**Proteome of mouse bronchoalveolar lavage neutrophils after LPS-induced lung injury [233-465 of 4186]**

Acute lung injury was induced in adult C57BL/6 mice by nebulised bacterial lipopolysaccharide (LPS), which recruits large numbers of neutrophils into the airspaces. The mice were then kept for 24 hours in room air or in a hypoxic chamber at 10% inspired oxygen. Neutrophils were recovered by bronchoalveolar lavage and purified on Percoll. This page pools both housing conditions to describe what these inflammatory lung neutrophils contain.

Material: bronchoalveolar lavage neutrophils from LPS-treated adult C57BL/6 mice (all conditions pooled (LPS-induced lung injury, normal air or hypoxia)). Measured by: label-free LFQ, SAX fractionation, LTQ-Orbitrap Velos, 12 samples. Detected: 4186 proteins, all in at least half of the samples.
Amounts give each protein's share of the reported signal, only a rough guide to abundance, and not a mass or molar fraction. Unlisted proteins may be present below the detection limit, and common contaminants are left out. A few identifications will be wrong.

233. Psma1 – Proteasome subunit alpha type-1: 0.046%
234. Myo1g – Unconventional myosin-Ig: 0.046%
235. Rps8 – Small ribosomal subunit protein eS8: 0.046%
236. Gpx1 – Glutathione peroxidase 1: 0.046%
237. Ddx39b – Spliceosome RNA helicase Ddx39b: 0.045%
238. Npepps – Puromycin-sensitive aminopeptidase: 0.045%
239. Cct8 – T-complex protein 1 subunit theta: 0.045%
240. Fgr – Tyrosine-protein kinase Fgr: 0.045%
241. Flot1 – Flotillin-1: 0.045%
242. Hnrnpf – Heterogeneous nuclear ribonucleoprotein F: 0.045%
243. Prkcd – Protein kinase C delta type: 0.044%
244. Mmp9 – Matrix metalloproteinase-9: 0.044%
245. Rab1b – Ras-related protein Rab-1B: 0.044%
246. Ap1b1 – AP-1 complex subunit beta-1: 0.044%
247. Arf1/Arf3 – ADP-ribosylation factor 1: 0.044%
248. Sqor – Sulfide:quinone oxidoreductase, mitochondrial: 0.044%
249. Tuba4a – Tubulin alpha-4A chain: 0.044%
250. Sfpq – Splicing factor, proline- and glutamine-rich: 0.043%
251. Pdcd6ip – Programmed cell death 6-interacting protein: 0.043%
252. Cct3 – T-complex protein 1 subunit gamma: 0.043%
253. Ckap4 – Cytoskeleton-associated protein 4: 0.043%
254. Pa2g4 – Proliferation-associated protein 2G4: 0.043%
255. Plbd1 – Phospholipase B-like 1: 0.042%
256. Kpnb1 – Importin subunit beta-1: 0.042%
257. Uggt1 – UDP-glucose:glycoprotein glucosyltransferase 1: 0.042%
258. Hp1bp3 – Heterochromatin protein 1-binding protein 3: 0.042%
259. Hmox2 – Heme oxygenase 2: 0.042%
260. Rnpep – Aminopeptidase B: 0.042%
261. Vps35 – Vacuolar protein sorting-associated protein 35: 0.042%
262. Skap2 – Src kinase-associated phosphoprotein 2: 0.042%
263. Serpina1d – Alpha-1-antitrypsin 1-4: 0.042%
264. Psme2 – Proteasome activator complex subunit 2: 0.042%
265. Got2 – Aspartate aminotransferase, mitochondrial: 0.041%
266. Impa1 – Inositol monophosphatase 1: 0.041%
267. Man1a2 – Mannosyl-oligosaccharide 1,2-alpha-mannosidase IB: 0.041%, found in 11 of 12
268. Mapk3 – Mitogen-activated protein kinase 3: 0.041%
269. Elmo1 – Engulfment and cell motility protein 1: 0.041%
270. Pdia6 – Protein disulfide-isomerase A6: 0.041%
271. Park7 – Parkinson disease protein 7 homolog: 0.041%
272. Rps3 – Small ribosomal subunit protein uS3: 0.04%
273. Set – Protein SET: 0.039%
274. Kctd12 – BTB/POZ domain-containing protein KCTD12: 0.039%
275. Rab14 – Ras-related protein Rab-14: 0.039%
276. Cyfip2 – Cytoplasmic FMR1-interacting protein 2: 0.039%
277. Cyba – Cytochrome b-245 light chain: 0.039%
278. Flii – Protein flightless-1 homolog: 0.039%
279. Ccdc88b – Coiled-coil domain-containing protein 88B: 0.039%
280. Hspa4 – Heat shock 70 kDa protein 4: 0.039%
281. Anxa7 – Annexin A7: 0.039%
282. Nckap1l – Nck-associated protein 1-like: 0.038%
283. Stip1 – Stress-induced-phosphoprotein 1: 0.038%
284. Diaph1 – Protein diaphanous homolog 1: 0.038%
285. Glipr2 – Golgi-associated plant pathogenesis-related protein 1: 0.038%
286. Rpn1 – Dolichyl-diphosphooligosaccharide--protein glycosyltransferase subunit 1: 0.038%
287. Hnrnpul2 – Heterogeneous nuclear ribonucleoprotein U-like protein 2: 0.037%
288. Pglyrp1 – Peptidoglycan recognition protein 1: 0.037%
289. Rab32 – Ras-related protein Rab-32: 0.037%
290. Itgb2l – Integrin beta-2-like protein: 0.037%
291. Hnrnpab – Heterogeneous nuclear ribonucleoprotein A/B: 0.037%
292. Cmpk2 – UMP-CMP kinase 2, mitochondrial: 0.037%
293. Rab3d – Ras-related protein Rab-3D: 0.037%
294. Stxbp2 – Syntaxin-binding protein 2: 0.036%
295. Numa1 – Nuclear mitotic apparatus protein 1: 0.036%
296. Nbeal2 – Neurobeachin-like protein 2: 0.036%
297. Ganab – Neutral alpha-glucosidase AB: 0.036%
298. Hspd1 – 60 kDa heat shock protein, mitochondrial: 0.036%
299. Eprs1 – Bifunctional glutamate/proline--tRNA ligase: 0.035%
300. Psmb8 – Proteasome subunit beta type-8: 0.035%
301. Ugp2 – UTP--glucose-1-phosphate uridylyltransferase: 0.035%
302. Ptgr1 – Prostaglandin reductase 1: 0.035%
303. Psma7 – Proteasome subunit alpha type-7: 0.035%
304. Hsd11b1 – 11-beta-hydroxysteroid dehydrogenase 1: 0.035%
305. Cct5 – T-complex protein 1 subunit epsilon: 0.035%
306. Lmnb2 – Lamin-B2: 0.034%
307. Cndp2 – Cytosolic non-specific dipeptidase: 0.034%
308. Dock8 – Dedicator of cytokinesis protein 8: 0.034%
309. Dhx9 – ATP-dependent RNA helicase A: 0.034%
310. Stat1 – Signal transducer and activator of transcription 1: 0.034%
311. Ctsd – Cathepsin D: 0.034%
312. Aldh3b1 – Aldehyde dehydrogenase family 3 member B1: 0.034%
313. Rplp0 – Large ribosomal subunit protein uL10: 0.034%
314. Ankrd44 – Serine/threonine-protein phosphatase 6 regulatory ankyrin repeat subunit B: 0.034%
315. Il36g – Interleukin-36 gamma: 0.034%
316. Vdac1 – Non-selective voltage-gated ion channel VDAC1: 0.033%
317. Gys1 – Glycogen [starch] synthase, muscle: 0.033%
318. Ahcy – Adenosylhomocysteinase: 0.033%
319. Tpr – Nucleoprotein TPR: 0.033%
320. Psmd2 – 26S proteasome non-ATPase regulatory subunit 2: 0.033%
321. Zmpste24 – CAAX prenyl protease 1 homolog: 0.033%
322. Anp32a – Acidic leucine-rich nuclear phosphoprotein 32 family member A: 0.033%
323. Rab2a – Ras-related protein Rab-2A: 0.033%
324. Srsf1 – Serine/arginine-rich splicing factor 1: 0.033%
325. Tardbp – TAR DNA-binding protein 43: 0.032%
326. Gdi1 – Rab GDP dissociation inhibitor alpha: 0.032%
327. Arpc5 – Actin-related protein 2/3 complex subunit 5: 0.032%
328. Lrrfip1 – Leucine-rich repeat flightless-interacting protein 1: 0.032%
329. Eef1g – Elongation factor 1-gamma: 0.032%
330. Hprt1 – Hypoxanthine-guanine phosphoribosyltransferase: 0.032%
331. Stk4 – Serine/threonine-protein kinase 4: 0.032%
332. Hnrnpm – Heterogeneous nuclear ribonucleoprotein M: 0.031%
333. Dhrs7 – Dehydrogenase/reductase SDR family member 7: 0.031%
334. Atp6v0d1 – V-type proton ATPase subunit d 1: 0.031%
335. Ywhag – 14-3-3 protein gamma: 0.031%
336. Esd – S-formylglutathione hydrolase: 0.031%
337. Por – NADPH--cytochrome P450 reductase: 0.031%
338. Eif2s3x – Eukaryotic translation initiation factor 2 subunit 3, X-linked: 0.031%
339. Pycard – Apoptosis-associated speck-like protein containing a CARD: 0.031%
340. Smc1a – Structural maintenance of chromosomes protein 1A: 0.031%
341. Fmo5 – Flavin-containing monooxygenase 5: 0.031%
342. Hpcal1 – Hippocalcin-like protein 1: 0.031%
343. Slc25a3 – Solute carrier family 25 member 3: 0.03%
344. Hck – Tyrosine-protein kinase HCK: 0.03%
345. Cct4 – T-complex protein 1 subunit delta: 0.03%
346. Mical1 – [F-actin]-monooxygenase MICAL1: 0.03%
347. Psma6 – Proteasome subunit alpha type-6: 0.03%
348. Psma3 – Proteasome subunit alpha type-3: 0.03%
349. Bin2 – Bridging integrator 2: 0.03%
350. Ifitm3 – Interferon-induced transmembrane protein 3: 0.03%
351. Atp6v1e1 – V-type proton ATPase subunit E 1: 0.03%
352. Dpp3 – Dipeptidyl peptidase 3: 0.03%
353. Clip1 – CAP-Gly domain-containing linker protein 1: 0.03%
354. Mapk14 – Mitogen-activated protein kinase 14: 0.029%
355. Ero1a – ERO1-like protein alpha: 0.029%
356. Pitpna – Phosphatidylinositol transfer protein alpha isoform: 0.029%
357. Snrnp200 – U5 small nuclear ribonucleoprotein 200 kDa helicase: 0.029%
358. Khsrp – Far upstream element-binding protein 2: 0.029%
359. Gbe1 – 1,4-alpha-glucan-branching enzyme: 0.029%
360. Hsd17b11 – Estradiol 17-beta-dehydrogenase 11: 0.029%
361. Rac1/Rac3 – Ras-related C3 botulinum toxin substrate 1: 0.029%
362. Uqcrc1 – Cytochrome b-c1 complex subunit 1, mitochondrial: 0.029%
363. Sf3b3 – Splicing factor 3B subunit 3: 0.029%
364. Dnajc13 – DnaJ heat shock protein family (Hsp40) member C13: 0.029%
365. Psmd3 – 26S proteasome non-ATPase regulatory subunit 3: 0.028%
366. Smc3 – Structural maintenance of chromosomes protein 3: 0.028%
367. Actg1 – Actin, cytoplasmic 2: 0.028%
368. Glud1 – Glutamate dehydrogenase 1, mitochondrial: 0.028%
369. Parvg – Gamma-parvin: 0.028%
370. Copb1 – Coatomer subunit beta: 0.028%
371. Uqcrc2 – Cytochrome b-c1 complex subunit 2, mitochondrial: 0.028%
372. Tmem43 – Transmembrane protein 43: 0.028%
373. Hnrnpul1 – Heterogeneous nuclear ribonucleoprotein U-like protein 1: 0.028%
374. Tcirg1 – V-type proton ATPase subunit a: 0.028%
375. Oas3 – 2'-5'-oligoadenylate synthase 3: 0.028%
376. Rpn2 – Dolichyl-diphosphooligosaccharide--protein glycosyltransferase subunit 2: 0.028%
377. Rack1 – Small ribosomal subunit protein RACK1: 0.028%
378. Ethe1 – Persulfide dioxygenase ETHE1, mitochondrial: 0.027%
379. Acsl1 – Long-chain-fatty-acid--CoA ligase 1: 0.027%
380. Vat1 – Synaptic vesicle membrane protein VAT-1 homolog: 0.027%
381. Atic – Bifunctional purine biosynthesis protein ATIC: 0.027%
382. Ap2a2 – AP-2 complex subunit alpha-2: 0.027%
383. Apbb1ip – Amyloid beta A4 precursor protein-binding family B member 1-interacting protein: 0.027%
384. Flot2 – Flotillin-2: 0.027%
385. Arhgap45 – Rho GTPase-activating protein 45: 0.027%
386. Iqgap2 – Ras GTPase-activating-like protein IQGAP2: 0.027%
387. Vav1 – Proto-oncogene vav: 0.027%
388. Hnrnpc – Heterogeneous nuclear ribonucleoproteins C1/C2: 0.027%
389. Aco2 – Aconitate hydratase, mitochondrial: 0.026%
390. Agl – Glycogen debranching enzyme: 0.026%
391. Phgdh – D-3-phosphoglycerate dehydrogenase: 0.026%
392. Arhgap25 – Rho GTPase-activating protein 25: 0.026%
393. Copb2 – Coatomer subunit beta': 0.026%
394. Hnrnpa1 – Heterogeneous nuclear ribonucleoprotein A1: 0.026%
395. Pgm1 – Phosphoglucomutase-1: 0.026%
396. Syncrip – Heterogeneous nuclear ribonucleoprotein Q: 0.026%
397. Srsf2 – Serine/arginine-rich splicing factor 2: 0.026%
398. Gpd2 – Glycerol-3-phosphate dehydrogenase, mitochondrial: 0.026%
399. Vamp8 – Vesicle-associated membrane protein 8: 0.026%
400. Mlec – Malectin: 0.026%
401. Gsdme – Gasdermin-E: 0.026%
402. Pde2a – cGMP-dependent 3',5'-cyclic phosphodiesterase: 0.026%
403. Il16 – Pro-interleukin-16: 0.026%
404. Nap1l4 – Nucleosome assembly protein 1-like 4: 0.026%
405. Acly – ATP-citrate synthase: 0.025%
406. Hk1 – Hexokinase-1: 0.025%
407. Slc2a3 – Solute carrier family 2, facilitated glucose transporter member 3: 0.025%
408. Ppib – Peptidyl-prolyl cis-trans isomerase B: 0.025%
409. Cs – Citrate synthase, mitochondrial: 0.025%
410. Rock1 – Rho-associated protein kinase 1: 0.025%
411. Ptbp1 – Polypyrimidine tract-binding protein 1: 0.025%
412. Gpd1l – Glycerol-3-phosphate dehydrogenase 1-like protein: 0.025%
413. Cd63 – CD63 antigen: 0.025%
414. Xpo1 – Exportin-1: 0.025%
415. Hvcn1 – Voltage-gated hydrogen channel 1: 0.025%
416. Rnf213 – E3 ubiquitin-protein ligase RNF213: 0.025%
417. Cand1 – Cullin-associated NEDD8-dissociated protein 1: 0.025%
418. Pfkfb4 – 6-phosphofructo-2-kinase/fructose-2,6-bisphosphatase 4: 0.024%
419. Ppp1cb – Serine/threonine-protein phosphatase PP1-beta catalytic subunit: 0.024%
420. Cct6a – T-complex protein 1 subunit zeta: 0.024%
421. Abracl – Costars family protein ABRACL: 0.024%
422. Inpp5d – Phosphatidylinositol 3,4,5-trisphosphate 5-phosphatase 1: 0.024%
423. Sf3b1 – Splicing factor 3B subunit 1: 0.024%
424. Dock11 – Dedicator of cytokinesis protein 11: 0.024%
425. Hnrnph2 – Heterogeneous nuclear ribonucleoprotein H2: 0.024%
426. H2-D1/H2-L – H-2 class I histocompatibility antigen, D-B alpha chain: 0.024%
427. Eif2s1 – Eukaryotic translation initiation factor 2 subunit 1: 0.024%
428. Dek – Protein DEK: 0.024%
429. Tmpo – Lamina-associated polypeptide 2, isoforms alpha/zeta: 0.024%
430. Rcc2 – Protein RCC2: 0.024%
431. Eml2 – Echinoderm microtubule-associated protein-like 2: 0.024%
432. Psmd11 – 26S proteasome non-ATPase regulatory subunit 11: 0.024%
433. Psmc1 – 26S proteasome regulatory subunit 4: 0.024%
434. Prpf8 – Pre-mRNA-processing-splicing factor 8: 0.024%
435. Ttr – Transthyretin: 0.024%
436. Eif3a – Eukaryotic translation initiation factor 3 subunit A: 0.023%
437. Ywhaq – 14-3-3 protein theta: 0.023%
438. Ppp2ca – Serine/threonine-protein phosphatase 2A catalytic subunit alpha isoform: 0.023%
439. Slfn1 – Schlafen family member 1: 0.023%
440. Arhgap1 – Rho GTPase-activating protein 1: 0.023%
441. Top1 – DNA topoisomerase 1: 0.023%
442. Sgpl1 – Sphingosine-1-phosphate lyase 1: 0.023%
443. Stk26 – Serine/threonine-protein kinase 26: 0.023%
444. Eif4a3 – Eukaryotic initiation factor 4A-III: 0.023%
445. Dctn1 – Dynactin subunit 1: 0.023%
446. Atp8b4 – Phospholipid-transporting ATPase: 0.023%
447. Prdx1 – Peroxiredoxin-1: 0.023%
448. Ctsb – Cathepsin B: 0.023%
449. Sri – Sorcin: 0.023%
450. Arhgap4 – Rho GTPase activating protein 4: 0.023%
451. Dhx15 – ATP-dependent RNA helicase DHX15: 0.022%
452. Pdia4 – Protein disulfide-isomerase A4: 0.022%
453. Ptpn1 – Tyrosine-protein phosphatase non-receptor type 1: 0.022%
454. Tmx4 – Thioredoxin-related transmembrane protein 4: 0.022%
455. Ptgs1 – Prostaglandin G/H synthase 1: 0.022%
456. Snd1 – Staphylococcal nuclease domain-containing protein 1: 0.022%
457. Usp5 – Ubiquitin carboxyl-terminal hydrolase 5: 0.022%
458. Mgst1 – Microsomal glutathione S-transferase 1: 0.022%
459. Esyt1 – Extended synaptotagmin-1: 0.022%
460. Psmc2 – 26S proteasome regulatory subunit 7: 0.022%
461. Ube2l3 – Ubiquitin-conjugating enzyme E2 L3: 0.022%
462. Sypl1 – Synaptophysin-like protein 1: 0.022%
463. Pgm2 – Phosphopentomutase: 0.022%
464. Ly6g – Lymphocyte antigen 6G: 0.022%
465. Nans – N-acetylneuraminate-9-phosphate synthase: 0.022%